Mycolicibacterium smegmatis MSMEG_4214 (Glutamine amidotransferase)

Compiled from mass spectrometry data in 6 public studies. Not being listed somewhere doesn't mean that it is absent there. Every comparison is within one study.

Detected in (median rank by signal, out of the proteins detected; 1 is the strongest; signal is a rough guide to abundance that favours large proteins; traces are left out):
  cultured cells — #1100 of 3200 (6 studies, 510 to 1500)

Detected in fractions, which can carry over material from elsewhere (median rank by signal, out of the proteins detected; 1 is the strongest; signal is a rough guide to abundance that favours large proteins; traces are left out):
  cultured cells, ribosomes — #910 of 3100 (1 study)

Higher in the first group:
  Mycolicibacterium smegmatis MC2 155 cultures grown in 7H9 medium | heat shock 45 °C for 3 h vs 37 °C, wild type | 1.9x (n=3)